== CPED1, Cadherin-like and PC-esterase domain-containing protein 1 in Homo sapiens ==

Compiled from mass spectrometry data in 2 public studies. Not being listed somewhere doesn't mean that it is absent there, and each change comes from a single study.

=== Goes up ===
  replicative senescence vs proliferative cells [human IMR90 lung fibroblasts]: 1.8× (n=4)
  replicative senescence vs proliferative [human IMR90 lung fibroblasts]: 1.7× (n=4)
  8 uM Bortezomib (4 h) vs untreated, proliferative cells [human IMR90 lung fibroblasts]: 1.7× (n=4)

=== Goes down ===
  iPSC 201B7 vs parental dermal fibroblasts [human induced pluripotent stem cells 201B7 vs human dermal fibroblasts HDF1388 in culture]: quantified only in Fibroblasts (n=3)